Title: Os09g0529900 protein (Os09g0529900), Oryza sativa

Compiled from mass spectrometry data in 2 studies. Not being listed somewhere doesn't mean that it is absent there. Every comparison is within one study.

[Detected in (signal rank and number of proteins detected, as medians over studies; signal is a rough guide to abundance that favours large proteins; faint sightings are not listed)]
- shoot (Oryza sativa with Rhizoctonia solani)	rank 1800 of 4300 (1 study)
- shoot	rank 1800 of 4300 (1 study)
- leaf	rank 3800 of 6200 (1 study)